**OSCP1 (Protein OSCP1), Homo sapiens [Q8WVF1]**

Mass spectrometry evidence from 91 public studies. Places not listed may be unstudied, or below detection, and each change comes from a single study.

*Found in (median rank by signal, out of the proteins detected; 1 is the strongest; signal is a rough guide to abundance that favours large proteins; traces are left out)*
* small airway — rank 580 of 2600 (1 study)
* bronchoalveolar lavage fluid — rank 890 of 3200 (2 studies, 580 to 1200)
* lung airway cells — rank 730 of 1500 (1 study)
* air-liquid interface bronchial epithelial cultures (Homo sapiens with Rhinovirus C) — rank 1000 of 1900 (1 study)
* honeycomb cyst airway — rank 1400 of 3500 (1 study)
* upper respiratory tract swabs (Homo sapiens with Severe acute respiratory syndrome coronavirus 2) — rank 820 of 1200 (1 study)
* nasal epithelium ALI culture — rank 1800 of 4300 (1 study)
* nasal epithelium ALI culture (Homo sapiens with Severe acute respiratory syndrome coronavirus 2) — rank 1900 of 4300 (1 study)
* 2-cell embryo — rank 2500 of 6100 (1 study)
* testis — rank 2400 of 5700 (1 study)
* differentiated neurons — rank 1900 of 3200 (1 study)
* bronchial epithelial cells — rank 2200 of 3700 (1 study)
* OVCAR-8 cells — rank 2900 of 6000 (1 study)
* germinal vesicle oocytes — rank 2900 of 6000 (1 study)
* hippocampus — rank 2700 of 4700 (2 studies)
* cortical organoids — rank 2500 of 4100 (2 studies, 2300 to 2700)
* articular chondrocytes — rank 3400 of 7200 (1 study)
* perirhinal cortex — rank 2800 of 4900 (1 study)
* cerebral cortex — rank 3300 of 6100 (2 studies, 2900 to 3700)
* CA1 region of hippocampus — rank 3100 of 5300 (1 study)
* A431 cells — rank 2800 of 4400 (1 study)
* COR-L24 cells — rank 4000 of 8500 (1 study)
* synovial fibroblasts — rank 3400 of 6000 (1 study)
* prefrontal cortex — rank 4300 of 8500 (1 study)
* entorhinal cortex — rank 3200 of 4800 (1 study)
* iPSC-derived midbrain dopaminergic neurons — rank 3800 of 6800 (2 studies, 3400 to 4300)
* temporal cortex — rank 3200 of 4800 (2 studies, 2900 to 3600)
* iPSC-derived midbrain progenitor cells — rank 3800 of 6700 (1 study)
* differentiated neural progenitor cells — rank 3600 of 5900 (1 study)
* iPSC-derived neuronal cells — rank 4100 of 7600 (1 study)
* iPSC-derived cortical neurons — rank 3200 of 4600 (1 study)
* substantia nigra — rank 3400 of 5000 (2 studies, 3300 to 3500)
* iPSC-derived neural cells — rank 4400 of 8300 (1 study)
* colorectal cancer organoids — rank 3900 of 6400 (1 study)
* prostate cancer organoids — rank 4200 of 7100 (1 study)
* HEK293 Flp-In cells — rank 4600 of 8400 (1 study)
* cerebral organoids — rank 4400 of 7500 (3 studies, 4000 to 4800)
* glioblastoma cells — rank 4900 of 8700 (2 studies, 4000 to 5700)
* LNCaP cells — rank 4300 of 6700 (3 studies, 4300 to 5200)
* A549 cells — rank 4500 of 7200 (3 studies, 2900 to 4500)
* kidney tubulointerstitium — rank 4400 of 6800 (1 study)
* telencephalic organoids — rank 4100 of 5900 (1 study)
* pancreatic islets — rank 4500 of 6900 (1 study)
* retinal pigment epithelium — rank 4600 of 7100 (1 study)
* U2OS cells — rank 5100 of 8700 (1 study)
* HEK293T cells — rank 5000 of 8100 (3 studies, 4800 to 5400)
* T-ALL cells — rank 5000 of 7500 (1 study)
* Ewing sarcoma cells — rank 5000 of 7300 (1 study)
* Jurkat cells — rank 5300 of 7500 (1 study)
* iPSC-derived dopaminergic neurons — rank 5800 of 8800 (1 study)
* SH-SY5Y cells — rank 6100 of 9400 (1 study)
* HepG2 cells — rank 6000 of 8900 (2 studies, 5500 to 6500)
* NCI-H660 cells — rank 6500 of 9500 (1 study)

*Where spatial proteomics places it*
* cytosol (UniProt gives basal cell membrane) — HEK293 cells, SGBS preadipocytes
* cytosol, including cytoskeleton (UniProt gives basal cell membrane) — HCC827 cells

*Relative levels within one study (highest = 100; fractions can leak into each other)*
* MCF7 cells 100, BT-549 cells 64, LCC2 cells 53, HCC1569 cells 52, down to HCC1187 cells 33
* MDA-MB-157 cells 100, HCC1419 cells 64, T47D cells 49, MCF7 cells 49, down to BT-20 cells 24
* SUM185PE cells 100, BT-549 cells 74, MDA-MB-231 cells 66, MDA-MB-468 cells 56, down to HCC1599 cells 40
* MOLT-14 cells 100, Jurkat cells 92, A3 cells 78, REH cells 70, down to KARPAS-45 cells 14
* COR-L24 cells 100, TT cells 10
* PLC/PRF/5 cells 100, SNU-387 cells 70, Huh7 cells 67, SNU-182 cells 52, down to PH5CH hepatocytes 31
* PLC/PRF/5 cells 100, SNU-387 cells 71, Huh7 cells 67, SNU-182 cells 52, down to PH5CH cells 31

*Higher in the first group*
* ITM2B knockdown vs control [migrasomes purified from human 786-O renal carcinoma cells]: 1.8× (n=3)
* term vs second trimester gestation [extracellular vesicles isolated from human amniotic fluid]: 2.2× (n=6)
* cortical organoids (IDMA medium) vs undifferentiated iPSCs [10-week cortical organoids differentiated from human induced pluripotent stem cells vs human induced pluripotent stem cells (UCLiOO017-A-1 line)]: quantified only in IDMA organoid (n=3)
* 120 days of differentiation vs undifferentiated stem cells [human neocortex-derived neuroepithelial stem cell cultures]: 6.5× (n=2)
* embryoid bodies vs iPSCs [embryoid bodies differentiated from human hi12 iPSCs vs human hi12 induced pluripotent stem cells]: 2.3× (n=3)
* embryoid body differentiation vs undifferentiated stem cells [embryoid bodies differentiated from human H9 embryonic stem cells vs human H9 embryonic stem cells]: 1.7× (n=3)
* 5 µM FRB56 vs untreated [patient-derived GNS166 glioma stem cells cultured as adherent neural stem cell cultures]: 1.9× (n=4)
* CB039 (24 h) vs DMSO [human HCT-116 colon cancer cells]: 1.5× (n=4)
* miR-34a vs negative control siRNA [human HEK293T cells]: 1.6× (n=5)
* abasic-modified miR-34a vs negative control siRNA [human HEK293T cells]: 1.6× (n=5)
* Inflachromene (5 days) vs untreated [proliferative early-passage human IMR90 lung fibroblasts]: 2.1× (n=3)
* serum starvation (0.01% FBS, 1 day) vs complete medium [proliferative early-passage human IMR90 lung fibroblasts]: 1.7× (n=3)
* Ngn2-induced neurons (18 days) vs hiPSCs [human hiPSC-derived Ngn2-induced neurons vs human hiPSCs]: 6.1× (n=2)
* day 2 vs day 0 of neuronal differentiation [H9 human embryonic stem cells differentiating into induced neurons by NGN2 induction]: 1.3× (n=2)
* day 4 vs day 0 of neuronal differentiation [H9 human embryonic stem cells differentiating into induced neurons by NGN2 induction]: 2.3× (n=2)
* day 6 vs day 0 of neuronal differentiation [H9 human embryonic stem cells differentiating into induced neurons by NGN2 induction]: 2.6× (n=2)
* day 8 vs day 0 of neuronal differentiation [H9 human embryonic stem cells differentiating into induced neurons by NGN2 induction]: 2.5× (n=2); this study has 2 more such comparisons
* day 7 of neuronal induction vs undifferentiated iPSCs [human iPSC-derived cells carrying doxycycline-inducible NGN2, cultured feeder-free]: quantified only in Day 7 neurons (n=3)
* day 14 of neuronal induction vs undifferentiated iPSCs [human iPSC-derived cells carrying doxycycline-inducible NGN2, cultured feeder-free]: quantified only in Day 14 neurons (n=3)
* day 17 of differentiation vs day 0 [human induced pluripotent stem cells differentiated into keratinocytes in culture]: 2.3× (n=5)
* day 4 of differentiation vs day 0 iPSCs [human Ff-I01 iPSCs differentiated into hepatocyte-like cells in 2D culture]: 2.3× (n=2)
* LNCaP prostate cancer cells vs benign RWPE-1 cells, both in MEM [human LNCaP prostate cancer cells vs human RWPE-1 benign prostate epithelial cells]: 1.7× (n=3)
* day 15 of differentiation vs day 0, wild type [human LUHMES cells differentiated towards neurons in culture]: quantified only in WT day 15 (n=3)
* compound T (48 h) vs DMSO [human PC3 cells]: 1.6× (n=3)
* day 3 vs day 0 of neuronal induction, 2D culture [human ReNcell neural stem cells differentiated into neurons]: 1.7× (n=2)
* day 8 vs day 0 of neuronal induction, 2D culture [human ReNcell neural stem cells differentiated into neurons]: 2.1× (n=2)
* day 18 vs day 0 of neuronal induction, 2D culture [human ReNcell neural stem cells differentiated into neurons]: 1.7× (n=2)
* differentiated vs undifferentiated, wild type [human SH-SY5Y neuroblastoma cells]: 1.7× (n=3)
* differentiation for 10 days vs undifferentiated, wild type [human SH-SY5Y neuroblastoma cells]: 1.8× (n=3)

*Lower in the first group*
* alpha variant SARS-CoV-2 (7 days) vs not infected [human Calu-3 lung adenocarcinoma cells]: 1.3× (n=3)
* STIL vs FOXJ1-negative epithelium [laser-microdissected epithelial cells from human fallopian tube lesions and high-grade serous carcinoma]: 2.3× (n=8)
* p53 signature vs FOXJ1-negative epithelium [laser-microdissected epithelial cells from human fallopian tube lesions and high-grade serous carcinoma]: 2× (n=5)
* invasive carcinoma vs FOXJ1-negative epithelium [laser-microdissected epithelial cells from human fallopian tube lesions and high-grade serous carcinoma]: 1.7× (n=6)
* iPSC 201B7 vs parental dermal fibroblasts [human induced pluripotent stem cells 201B7 vs human dermal fibroblasts HDF1388 in culture]: 1.7× (n=3)
* day 21 of differentiation vs day 0 iPSCs [human Ff-I01 iPSCs differentiated into hepatocyte-like cells in 2D culture]: 3.9× (n=3)
* fibrotic uninvolved airways vs non-fibrotic control airways [airway cells laser-microdissected from human lung tissue sections]: 2× (n=6)
* fibrotic honeycomb airways vs non-fibrotic control airways [airway cells laser-microdissected from human lung tissue sections]: 2.1× (n=6)
* Sertoli cell only syndrome vs obstructive azoospermia with normal spermatogenesis [formalin-fixed paraffin-embedded testis biopsies from men with azoospermia]: 2.1× (n=9)

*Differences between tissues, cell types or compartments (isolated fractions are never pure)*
* FOXJ1-positive vs FOXJ1-negative epithelium [laser-microdissected epithelial cells from human fallopian tube lesions and high-grade serous carcinoma]: 2.8× higher (n=25)
* fibroblast-like synoviocytes vs mesenchymal stromal cells [Homo sapiens]: 2.4× higher (n=5)